# PHACTR1 Phosphatase and actin regulator, Macaca fascicularis [A0A2K5WYA5]

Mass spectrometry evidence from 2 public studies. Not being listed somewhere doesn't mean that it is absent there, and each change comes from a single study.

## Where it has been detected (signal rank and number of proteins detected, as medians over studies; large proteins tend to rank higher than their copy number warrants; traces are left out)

* cerebral cortex: rank 640 of 5300 (1 study)
* spinal cord: rank 3400 of 5200 (1 study)

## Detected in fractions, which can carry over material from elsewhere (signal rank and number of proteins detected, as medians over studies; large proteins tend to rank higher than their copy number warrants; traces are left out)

* cerebral cortex, synaptosomes: rank 1100 of 7900 (1 study)